## gsk-3 (Glycogen synthase kinase-3), Caenorhabditis elegans [Q9U2Q9]

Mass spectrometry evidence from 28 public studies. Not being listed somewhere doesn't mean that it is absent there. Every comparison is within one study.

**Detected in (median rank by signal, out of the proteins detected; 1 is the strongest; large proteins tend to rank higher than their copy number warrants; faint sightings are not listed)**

embryo | rank 560 of 1900 (1 study)
young adult | rank 1000 of 5200 (2 studies, 1000 to 1100)
whole body | rank 1200 of 5100 (8 studies, middle half 960 to 1400)
whole animal | rank 1200 of 4700 (4 studies, 970 to 1600)
whole organism | rank 1300 of 4100 (6 studies, 820 to 2100)
gonad | rank 1100 of 2500 (1 study)
L4 larva | rank 1800 of 6000 (1 study)
dauer larva | rank 1300 of 3100 (1 study)
gravid adult | rank 1400 of 3400 (1 study)
intestine | rank 1200 of 2100 (1 study)
adult worm | rank 1400 of 2100 (1 study)
larva | rank 1800 of 3300 (1 study)

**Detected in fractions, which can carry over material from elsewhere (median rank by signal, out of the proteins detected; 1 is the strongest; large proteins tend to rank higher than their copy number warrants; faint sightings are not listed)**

whole-animal lysate, insoluble fraction | rank 670 of 2700 (1 study)
whole animal, insoluble fraction | rank 830 of 3900 (1 study)
whole-animal lysate, soluble fraction | rank 910 of 4000 (1 study)
L4 larva, mitochondria | rank 1400 of 5900 (1 study)

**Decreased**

L3 larvae (exiting dauer) vs dauer larvae — whole daf-2(e1370) mutant Caenorhabditis elegans larvae — 2.7× (n=3)

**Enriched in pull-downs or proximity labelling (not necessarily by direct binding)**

TurboID::PRG-1 pull-down vs TurboID::PIE-1 3'UTR control — TurboID proximity-labelling pull-downs from adult Caenorhabditis elegans — 3.1× (n=3)